## Sus scrofa NP_001231105.1 MICOS complex subunit MIC19

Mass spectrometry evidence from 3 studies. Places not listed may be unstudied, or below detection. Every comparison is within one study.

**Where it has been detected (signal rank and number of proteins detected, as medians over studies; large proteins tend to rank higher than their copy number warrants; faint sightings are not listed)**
- heart — rank 280 of 1300 (2 studies, 240 to 320)
- skeletal muscle (thigh) — rank 430 of 1700 (1 study)
- skeletal muscle (upper arm) — rank 460 of 1600 (1 study)
- skeletal muscle — rank 570 of 1800 (2 studies, 380 to 770)
- biceps femoris muscle — rank 500 of 910 (1 study)
- triceps brachii muscle — rank 560 of 950 (1 study)
- muscle satellite cells — rank 1000 of 2700 (1 study)

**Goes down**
- DMD exon 52 deletion vs wild type, younger than 1 week — skeletal muscle of domestic pigs — 1.6-fold (n=4)